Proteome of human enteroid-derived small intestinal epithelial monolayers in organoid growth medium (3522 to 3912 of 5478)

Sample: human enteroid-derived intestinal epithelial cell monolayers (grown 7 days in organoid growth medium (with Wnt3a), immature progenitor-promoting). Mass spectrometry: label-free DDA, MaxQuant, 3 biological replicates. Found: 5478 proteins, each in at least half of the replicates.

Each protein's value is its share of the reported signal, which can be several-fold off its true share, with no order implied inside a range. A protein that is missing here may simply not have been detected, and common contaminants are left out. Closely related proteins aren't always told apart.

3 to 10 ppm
AATF
ABHD17C
ABHD5
ACAD8
ADA
AGAP3
AIDA
AKAP9
AKT1S1
ALDH6A1
ALG5
ALKBH5
ANKMY2
ANKS1A
AP1M1
APOO
AQP5
AQR
ARFGAP1
ARHGEF12
ARHGEF5
ARPC1A
ASH2L
ASPSCR1
ATAD3B
ATG4B
ATOX1
ATP13A2
ATP5PF
ATP6V0A2
ATP7A
ATR
ATXN2
BCAM
BCL2L1
BCR
BLOC1S6
BRI3BP
BSCL2
BSDC1
C19orf25
CARD11
CCDC22
CD46
CDC42EP4
CDHR5
CDK7
CELF2
CERS2
CFDP1
CLCC1
CMSS1
CNOT3
CNOT7
COL7A1
COMMD4
COQ3
CPSF3
CRACD
CRBN
CRELD2
CRTAP
CRTC2
CSTF1
CTCF
CTNNAL1
CTR9
CTSS
CWC15
CYP4F8
DAGLB
DCTN5
DDX50
DDX56
DEF6
DENND2D
DFFB
DGKQ
DGLUCY
DHRS3
DHTKD1
DIS3L2
DLGAP4
DNAJA4
DNAJC16
DNAJC25
DNAJC5
DNASE2
DOCK9
DOHH
DPEP1
DPF2
DUSP23
DUT
EDEM3
ELP2
EMC4
EMC7
EMC8
EPB41
EPHA1
EPHB2
EPHB4
ERLEC1
EXD2
EXOSC5
FAM20B
FAM50A
FAS
FASTKD2
FBLIM1
FBXL18
FBXO21
FBXO3
FBXO44
FBXO6
FCGRT
FHIP2A
FHIP2B
FHOD1
FTH1
FTL
FUNDC1
FUT8
GBP1
GEMIN2
GEMIN4
GGA3
GGPS1
GHITM
GLA
GLRX5
GOLM2
GON7
GOSR2
GPC1
GRK2
GTF2F2
GTF3C2
GUF1
HACL1
HAUS8
HECA
HECTD1
HERC1
HPDL
HSPBP1
HYPK
IER3IP1
IFIT2
IFITM3
IK
IKBIP
IMPA2
INTS14
INTS9
JAK1
KDM5C
KHNYN
KIAA1671
KIF13A
KIFAP3
KIFBP
KLC2
KLK10
KPNA2
KRR1
LARP1B
LCLAT1
LIG3
LIMD1
LIMS1
LRRC20
LRRC40
LRRC41
LRRC57
MAIP1
MAP3K2
MAP3K20
MAPK9/MAPK10
MARCHF5
MECP2
MED14
METAP2
METTL1
MFAP1
MGMT
MMP15
MON1B
MOSPD2
MPZL1
MRPL41
MRPL47
MRPL50
MRPL58
MRPS15
MRPS17
MRPS18B
MRPS2
MRPS23
MRPS24
MTFR1L
MTHFR
MTIF3
MTRES1
MYADM
MYEF2
MYO19
N4BP1
NDUFC2/NDUFC2-KCTD14
NEDD4
NELFA
NES
NFU1
NIFK
NOG
NOL9
NOP10
NOP14
NTMT1
NUBPL
NUDT14
NUDT4
OAS1
OGFR
ORC2
ORC4
OSBPL11
OTUD6B
OTULIN
PAAF1
PALLD
PARN
PARP12
PDCL3
PDZK1/PDZK1P1
PELO
PEX11A
PEX26
PGGT1B
PIAS1
PIGG
PIN1
PITPNM1
PLD1
PLEKHA5
PLEKHG3
POGZ
PPM1A
PPP1R12C
PPP1R21
PPP2R5B
PRAP1
PRKD2
PROCR
PRR15
PRUNE1
PSMG1
PUS7
RAB34
RAB3A
RAB6B
RABGEF1
RABL3
RANBP3
RASSF5
RB1
RBFA
RBKS
RBM28
RBP2
RBX1
RCL1
RDH10
RFC3
RIOX1
RIPK3
RNASE1
RNF20
RNF31
RPAP3
RPS6KA4
RPTOR
RRAS2
RRP1B
RTF1
RWDD1
SCFD2
SCLY
SEH1L
SEL1L3
SEPSECS
SFXN2
SH3BGRL
SH3PXD2A
SHROOM1
SIRT3
SLC12A4
SLC25A10
SLC25A12
SLC25A20
SLC35A3
SLC39A7
SLC4A7
SMAP
SMPD4
SNAP29
SNCG
SNF8
SNTB2
SNX7
SPAG7
SPCS1
SPECC1
SPG7
SPTBN2
SRPK2
STAG1
STAP2
STC2
STK38L
STRN3
STX18
STX8
SULF2
SUPT5H
SZRD1
TAB1
TANC1
TARBP1
TBC1D1
TCF25
TEAD1
TEFM
TELO2
TGOLN2
THOC3
TIMM17B
TIMM8A
TMC4
TMED1
TMEM109
TMEM120A
TMEM135
TMEM38B
TMEM63A
TMEM70
TMEM87B
TMTC3
TNS3
TP53RK
TRAPPC4
TRIO
TRIOBP
TRMT1
TSC2
TSC22D2
TSPAN14
TSPO
TTC27
TTC39B
TXLNA
TXN2
UBAC2
UBE2G1
UBE2Q1
UBL7
UBR2
UBXN7
UPF2
UQCR10
USP19
UTP15
VEZT
VPS13A
VPS36
VTI1B
VWA1
WAPL
WDR36
WDR5
XRN1
YIF1A
YIPF3
YLPM1
YTHDF3
ZDHHC13
ZFPL1
ZMYM2
ZNF316
ZNF326